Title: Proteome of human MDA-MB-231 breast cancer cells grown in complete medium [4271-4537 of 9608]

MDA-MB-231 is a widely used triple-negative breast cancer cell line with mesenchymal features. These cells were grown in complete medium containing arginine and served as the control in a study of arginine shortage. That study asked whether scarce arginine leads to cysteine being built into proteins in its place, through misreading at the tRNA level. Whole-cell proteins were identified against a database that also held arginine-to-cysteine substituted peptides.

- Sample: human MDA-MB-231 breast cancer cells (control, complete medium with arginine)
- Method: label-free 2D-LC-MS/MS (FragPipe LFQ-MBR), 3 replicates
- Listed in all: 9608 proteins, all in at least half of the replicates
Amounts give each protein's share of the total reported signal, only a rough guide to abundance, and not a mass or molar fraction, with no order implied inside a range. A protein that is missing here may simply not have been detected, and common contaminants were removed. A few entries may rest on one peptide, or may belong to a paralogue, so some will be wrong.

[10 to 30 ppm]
AARS2 (Alanine--tRNA ligase, mitochondrial) [Q5JTZ9]; ABCB7 (Iron-sulfur clusters transporter ABCB7, mitochondrial) [O75027]; ACOT8 (Acyl-coenzyme A thioesterase 8) [O14734]; ACOX1 (Peroxisomal acyl-coenzyme A oxidase 1) [Q15067]; ADA (Adenosine deaminase) [P00813]; AFAP1L2 (Actin filament-associated protein 1-like 2) [Q8N4X5]; AGTPBP1 (Cytosolic carboxypeptidase 1) [Q9UPW5]; AHR (Aryl hydrocarbon receptor) [P35869].
AKAP9 (A-kinase anchor protein 9) [Q99996]; ANAPC10 (Anaphase-promoting complex subunit 10) [Q9UM13]; ANKHD1 (Ankyrin repeat and KH domain-containing protein 1) [Q8IWZ3]; ARL5B (ADP-ribosylation factor-like protein 5B) [Q96KC2]; ARRB1 (Beta-arrestin-1) [P49407]; ATG2A (Autophagy-related protein 2 homolog A) [Q2TAZ0]; ATG5 (Autophagy protein 5) [Q9H1Y0]; ATM (Serine-protein kinase ATM) [Q13315].
B4GALT1 (Beta-1,4-galactosyltransferase 1) [P15291]; BBX (HMG box transcription factor BBX) [Q8WY36]; BCKDHA (2-oxoisovalerate dehydrogenase subunit alpha, mitochondrial) [P12694]; BIRC2 (Baculoviral IAP repeat-containing protein 2) [Q13490]; CALCOCO2 (Calcium-binding and coiled-coil domain-containing protein 2) [Q13137]; CAMLG (Guided entry of tail-anchored proteins factor CAMLG) [P49069]; CASP6 (Caspase-6) [P55212]; CBLL1 (E3 ubiquitin-protein ligase Hakai) [Q75N03].
CCDC61 (Centrosomal protein CCDC61) [Q9Y6R9]; CCDC90B (Coiled-coil domain-containing protein 90B, mitochondrial) [Q9GZT6]; CD74 (HLA class II histocompatibility antigen gamma chain) [P04233]; CENPC (Centromere protein C) [Q03188]; CEP135 (Centrosomal protein of 135 kDa) [Q66GS9]; CEP350 (Centrosome-associated protein 350) [Q5VT06]; CKAP2 (Cytoskeleton-associated protein 2) [Q8WWK9]; CLCC1 (Chloride channel CLIC-like protein 1) [Q96S66].
CMIP (C-Maf-inducing protein) [Q8IY22]; CMTM7 (CKLF-like MARVEL transmembrane domain-containing protein 7) [Q96FZ5]; CNTROB (Centrobin) [Q8N137]; COMMD7 (COMM domain-containing protein 7) [Q86VX2]; CRYL1 (Lambda-crystallin homolog) [Q9Y2S2]; CXorf38 (Uncharacterized protein CXorf38) [Q8TB03]; DDA1 (DET1- and DDB1-associated protein 1) [Q9BW61]; DDX60 (Probable ATP-dependent RNA helicase DDX60) [Q8IY21].
DEGS1 (Sphingolipid delta(4)-desaturase DES1) [O15121]; DHX33 (ATP-dependent RNA helicase DHX33) [Q9H6R0]; DMAP1 (DNA methyltransferase 1-associated protein 1) [Q9NPF5]; DMD (Dystrophin) [P11532]; DNAJC17 (DnaJ homolog subfamily C member 17) [Q9NVM6]; DNASE2 (Deoxyribonuclease-2-alpha) [O00115]; DOCK5 (Dedicator of cytokinesis protein 5) [Q9H7D0]; DOLPP1 (Dolichyldiphosphatase 1) [Q86YN1].
DPH2 (2-(3-amino-3-carboxypropyl)histidine synthase subunit 2) [Q9BQC3]; DPY19L1 (Protein C-mannosyl-transferase DPY19L1) [Q2PZI1]; DSG2 (Desmoglein-2) [Q14126]; EDIL3 (EGF-like repeat and discoidin I-like domain-containing protein 3) [O43854]; EIF4E2 (Eukaryotic translation initiation factor 4E type 2) [O60573]; ELMOD2 (ELMO domain-containing protein 2) [Q8IZ81]; EML3 (Echinoderm microtubule-associated protein-like 3) [Q32P44]; ENST00000215780.5.
ENST00000264366.6; ENST00000269554.3; ENST00000295373.6; ENST00000303525.7; ENST00000317063.6; ENST00000330775.7; ENST00000339208.6; ENST00000344469.5.
ENST00000354556.4; ENST00000366723.1; ENST00000367503.3; ENST00000372765.1; ENST00000374087.4; ENST00000378735.1; ENST00000393058.3; ENST00000406746.1.
ENST00000407578.2; ENST00000415942.1; ENST00000422298.2; ENST00000424334.2; ENST00000428312.1; ENST00000437078.2; ENST00000542570.1; ENST00000607273.1.
EOGT (EGF domain-specific O-linked N-acetylglucosamine transferase) [Q5NDL2]; ETFDH (Electron transfer flavoprotein-ubiquinone oxidoreductase, mitochondrial) [Q16134]; FBXO3 (F-box only protein 3) [Q9UK99]; FBXO30 (F-box only protein 30) [Q8TB52]; FKBP10 (Peptidyl-prolyl cis-trans isomerase FKBP10) [Q96AY3]; FRA10AC1 (Protein FRA10AC1) [Q70Z53]; FUT8 (Alpha-(1,6)-fucosyltransferase) [Q9BYC5]; GALM (Galactose mutarotase) [Q96C23].
GALNT1 (Polypeptide N-acetylgalactosaminyltransferase 1) [Q10472]; GALT (Galactose-1-phosphate uridylyltransferase) [P07902]; GCLC (Glutamate--cysteine ligase catalytic subunit) [P48506]; GLRX5 (Glutaredoxin-related protein 5, mitochondrial) [Q86SX6]; GLUL (Glutamine synthetase) [P15104]; GMEB1 (Glucocorticoid modulatory element-binding protein 1) [Q9Y692]; GOLGA7 (Golgin subfamily A member 7) [Q7Z5G4]; GPALPP1 (GPALPP motifs-containing protein 1) [Q8IXQ4].
GPR89A (Golgi pH regulator A) [B7ZAQ6]; GSPT2 (Eukaryotic peptide chain release factor GTP-binding subunit ERF3B) [Q8IYD1]; GTF2B (Transcription initiation factor IIB) [Q00403]; GTF3C2 (General transcription factor 3C polypeptide 2) [Q8WUA4]; GXYLT1 (Glucoside xylosyltransferase 1) [Q4G148]; HAUS1 (HAUS augmin-like complex subunit 1) [Q96CS2]; HDDC3 (Guanosine-3',5'-bis(diphosphate) 3'-pyrophosphohydrolase MESH1) [Q8N4P3]; HEATR3 (HEAT repeat-containing protein 3) [Q7Z4Q2].
HEG1 (Protein HEG homolog 1) [Q9ULI3]; HMG20A (High mobility group protein 20A) [Q9NP66]; HPS6 (BLOC-2 complex member HPS6) [Q86YV9]; ICAM5 (Intercellular adhesion molecule 5) [Q9UMF0]; INPP5F (Phosphatidylinositide phosphatase SAC2) [Q9Y2H2]; INTS1 (Integrator complex subunit 1) [Q8N201]; INTS12 (Integrator complex subunit 12) [Q96CB8]; INTS4 (Integrator complex subunit 4) [Q96HW7].
IPO8 (Importin-8) [O15397]; IRS2 (Insulin receptor substrate 2) [Q9Y4H2]; ITPR2 (Inositol 1,4,5-trisphosphate-gated calcium channel ITPR2) [Q14571]; JAK1 (Tyrosine-protein kinase JAK1) [P23458]; KDM5C (Lysine-specific demethylase 5C) [P41229]; KIAA1191 (Putative monooxygenase p33MONOX) [Q96A73]; KIAA1217 (Sickle tail protein homolog) [Q5T5P2]; KIAA2013 (Uncharacterized protein KIAA2013) [Q8IYS2].
KIF1B (Kinesin-like protein KIF1B) [O60333]; LGALS8 (Galectin-8) [O00214]; LRRC1 (Leucine-rich repeat-containing protein 1) [Q9BTT6]; LTN1 (E3 ubiquitin-protein ligase listerin) [O94822]; LYN (Tyrosine-protein kinase Lyn) [P07948]; MAK16 (Protein MAK16 homolog) [Q9BXY0]; MAP3K7 (Mitogen-activated protein kinase kinase kinase 7) [O43318]; MASTL (Serine/threonine-protein kinase greatwall) [Q96GX5].
MCM3AP (Germinal-center associated nuclear protein) [O60318]; MDP1 (Magnesium-dependent phosphatase 1) [Q86V88]; MEAF6 (Chromatin modification-related protein MEAF6) [Q9HAF1]; MED15 (Mediator of RNA polymerase II transcription subunit 15) [Q96RN5]; MED28 (Mediator of RNA polymerase II transcription subunit 28) [Q9H204]; MED6 (Mediator of RNA polymerase II transcription subunit 6) [O75586]; MIS12 (Protein MIS12 homolog) [Q9H081]; MLH1 (DNA mismatch repair protein Mlh1) [P40692].
MLLT1 (Protein ENL) [Q03111]; MLPH (Melanophilin) [Q9BV36]; MOB2 (MOB kinase activator 2) [Q70IA6]; MON2 (Protein MON2 homolog) [Q7Z3U7]; MORC2 (ATPase MORC2) [Q9Y6X9]; MRFAP1 (MORF4 family-associated protein 1) [Q9Y605]; MRPL51 (Large ribosomal subunit protein mL51) [Q4U2R6]; MTM1 (Myotubularin) [Q13496].
MTR (Methionine synthase) [Q99707]; MTSS2 (Protein MTSS 2) [Q765P7]; MVK (Mevalonate kinase) [Q03426]; NACC1 (Nucleus accumbens-associated protein 1) [Q96RE7]; NAGLU (Alpha-N-acetylglucosaminidase) [P54802]; NBAS (NBAS subunit of NRZ tethering complex) [A2RRP1]; NCKIPSD (NCK-interacting protein with SH3 domain) [Q9NZQ3]; NCOA7 (Nuclear receptor coactivator 7) [Q8NI08].
NDUFAF1 (Complex I intermediate-associated protein 30, mitochondrial) [Q9Y375]; NDUFB6 (NADH dehydrogenase [ubiquinone] 1 beta subcomplex subunit 6) [O95139]; NDUFS4 (NADH dehydrogenase [ubiquinone] iron-sulfur protein 4, mitochondrial) [O43181]; NFKBIE (NF-kappa-B inhibitor epsilon) [O00221]; NFX1 (Transcriptional repressor NF-X1) [Q12986]; NGLY1 (Peptide-N(4)-(N-acetyl-beta-glucosaminyl)asparagine amidase) [Q96IV0]; NIPBL (Nipped-B-like protein) [Q6KC79]; NOCT (Nocturnin) [Q9UK39].
NOL12 (Nucleolar protein 12) [Q9UGY1]; NVL (Nuclear valosin-containing protein-like) [O15381]; OSGEPL1 (tRNA N6-adenosine threonylcarbamoyltransferase, mitochondrial) [Q9H4B0]; PCDHGB4_HUMAN; PFKFB2 (6-phosphofructo-2-kinase/fructose-2,6-bisphosphatase 2) [O60825]; PGGT1B (Geranylgeranyl transferase type-1 subunit beta) [P53609]; PHF14 (PHD finger protein 14) [O94880]; PHF8 (Histone lysine demethylase PHF8) [Q9UPP1].
PIK3C2A (Phosphatidylinositol 4-phosphate 3-kinase C2 domain-containing subunit alpha) [O00443]; PIK3R2 (Phosphatidylinositol 3-kinase regulatory subunit beta) [O00459]; PLAAT3 (Phospholipase A and acyltransferase 3) [P53816]; PLBD2 (Putative phospholipase B-like 2) [Q8NHP8]; PLK1 (Serine/threonine-protein kinase PLK1) [P53350]; PNKD (Probable thioesterase PNKD) [Q8N490]; PNPLA6 (Patatin-like phospholipase domain-containing protein 6) [Q8IY17]; POLA1 (DNA polymerase alpha catalytic subunit) [P09884].
POLR3F (DNA-directed RNA polymerase III subunit RPC6) [Q9H1D9]; PPP2CB (Serine/threonine-protein phosphatase 2A catalytic subunit beta isoform) [P62714]; PPP2R1B (Serine/threonine-protein phosphatase 2A 65 kDa regulatory subunit A beta isoform) [P30154]; PPP2R5C (Serine/threonine-protein phosphatase 2A 56 kDa regulatory subunit gamma isoform) [Q13362]; PREPL (Prolyl endopeptidase-like) [Q4J6C6]; PSEN1 (Presenilin-1) [P49768]; PXMP2 (Peroxisomal membrane protein 2) [Q9NR77]; RAB24 (Ras-related protein Rab-24) [Q969Q5].
RAB33B (Ras-related protein Rab-33B) [Q9H082]; RAPGEF6 (Rap guanine nucleotide exchange factor 6) [Q8TEU7]; RBIS (Ribosomal biogenesis factor) [Q8N0T1]; RBM38 (RNA-binding protein 38) [Q9H0Z9]; RBMX2 (RNA-binding motif protein, X-linked 2) [Q9Y388]; RFT1 (Man(5)GlcNAc(2)-PP-dolichol translocation protein RFT1) [Q96AA3]; RIOK2 (Serine/threonine-protein kinase RIO2) [Q9BVS4]; RNF5 (E3 ubiquitin-protein ligase RNF5) [Q99942].
RPL26L1 (Ribosomal protein uL24-like) [Q9UNX3]; RPL39 (Large ribosomal subunit protein eL39) [P62891]; RPP14 (Ribonuclease P protein subunit p14) [O95059]; RPP38 (Ribonuclease P protein subunit p38) [P78345]; RRP36 (Ribosomal RNA processing protein 36 homolog) [Q96EU6]; SACS (Sacsin) [Q9NZJ4]; SAP30 (Histone deacetylase complex subunit SAP30) [O75446]; SCAMP4 (Secretory carrier-associated membrane protein 4) [Q969E2].
SEMA4C (Semaphorin-4C) [Q9C0C4]; SIPA1L3 (Signal-induced proliferation-associated 1-like protein 3) [O60292]; SKA3 (Spindle and kinetochore-associated protein 3) [Q8IX90]; SLC30A9 (Proton-coupled zinc antiporter SLC30A9, mitochondrial) [Q6PML9]; SLC31A1 (High affinity copper uptake protein 1) [O15431]; SLC39A10 (Zinc transporter ZIP10) [Q9ULF5]; SLC44A1 (Choline transporter-like protein 1) [Q8WWI5]; SLC44A2 (Choline transporter-like protein 2) [Q8IWA5].
SMAD5 (Mothers against decapentaplegic homolog 5) [Q99717]; SMARCD1 (SWI/SNF-related matrix-associated actin-dependent regulator of chromatin subfamily D member 1) [Q96GM5]; SMURF2 (E3 ubiquitin-protein ligase SMURF2) [Q9HAU4]; SNTB1 (Beta-1-syntrophin) [Q13884]; SNX7 (Sorting nexin-7) [Q9UNH6]; SPC25 (Kinetochore protein Spc25) [Q9HBM1]; SPECC1 (Cytospin-B) [Q5M775]; STX16 (Syntaxin-16) [O14662].
STX8 (Syntaxin-8) [Q9UNK0]; SUMO3 (Small ubiquitin-related modifier 3) [P55854]; SUPT4H1 (Transcription elongation factor SPT4) [P63272]; SURF2 (Surfeit locus protein 2) [Q15527]; SYNM (Synemin) [O15061]; TBC1D22A (TBC1 domain family member 22A) [Q8WUA7]; TBPL1 (TATA box-binding protein-like 1) [P62380]; TCF20 (Transcription factor 20) [Q9UGU0].
TDRD7 (Tudor domain-containing protein 7) [Q8NHU6]; TDRKH (Tudor and KH domain-containing protein) [Q9Y2W6]; TFB1M (Dimethyladenosine transferase 1, mitochondrial) [Q8WVM0]; TGFB1I1 (Transforming growth factor beta-1-induced transcript 1 protein) [O43294]; TGFB2 (Transforming growth factor beta-2 proprotein) [P61812]; THADA (tRNA (32-2'-O)-methyltransferase regulator THADA) [Q6YHU6]; TIAM1 (Rho guanine nucleotide exchange factor TIAM1) [Q13009]; TKFC (Triokinase/FMN cyclase) [Q3LXA3].
TMEM185B (Transmembrane protein 185B) [Q9H7F4]; TMEM38B (Trimeric intracellular cation channel type B) [Q9NVV0]; TMEM39B (Transmembrane protein 39B) [Q9GZU3]; TMX2 (Thioredoxin-related transmembrane protein 2) [Q9Y320]; TNFAIP8 (Tumor necrosis factor alpha-induced protein 8) [O95379]; TOP3B (DNA topoisomerase 3-beta-1) [O95985]; TPMT (Thiopurine S-methyltransferase) [P51580]; TRAPPC11 (Trafficking protein particle complex subunit 11) [Q7Z392].
TRIM32 (E3 ubiquitin-protein ligase TRIM32) [Q13049]; TRIP4 (Activating signal cointegrator 1) [Q15650]; TUBGCP4 (Gamma-tubulin complex component 4) [Q9UGJ1]; UBE2A (Ubiquitin-conjugating enzyme E2 A) [P49459]; UBR7 (Putative E3 ubiquitin-protein ligase UBR7) [Q8N806]; UBXN6 (UBX domain-containing protein 6) [Q9BZV1]; UEVLD (Ubiquitin-conjugating enzyme E2 variant 3) [Q8IX04]; USP11 (Ubiquitin carboxyl-terminal hydrolase 11) [P51784].
USP34 (Ubiquitin carboxyl-terminal hydrolase 34) [Q70CQ2]; VMP1 (Vacuole membrane protein 1) [Q96GC9]; VPS52 (Vacuolar protein sorting-associated protein 52 homolog) [Q8N1B4]; VTI1A (Vesicle transport through interaction with t-SNAREs homolog 1A) [Q96AJ9]; VTI1B (Vesicle transport through interaction with t-SNAREs homolog 1B) [Q9UEU0]; WASHC5 (WASH complex subunit 5) [Q12768]; WDR45 (WD repeat domain phosphoinositide-interacting protein 4) [Q9Y484]; YEATS4 (YEATS domain-containing protein 4) [O95619].
YJU2 (Splicing factor YJU2) [Q9BW85]; YPEL5 (Protein yippee-like 5) [P62699]; ZC3HAV1L (Zinc finger CCCH-type antiviral protein 1-like) [Q96H79]; ZFAND5 (AN1-type zinc finger protein 5) [O76080]; ZFC3H1 (Zinc finger C3H1 domain-containing protein) [O60293]; ZNF131 (Zinc finger protein 131) [P52739]; ZNF280C (Zinc finger protein 280C) [Q8ND82]; ZNF281 (Zinc finger protein 281) [Q9Y2X9].
ZNF384 (Zinc finger protein 384) [Q8TF68]; ZNF511 (Zinc finger protein 511) [Q8NB15]; ZWINT (Outer kinetochore KNL1 complex subunit ZWINT) [O95229].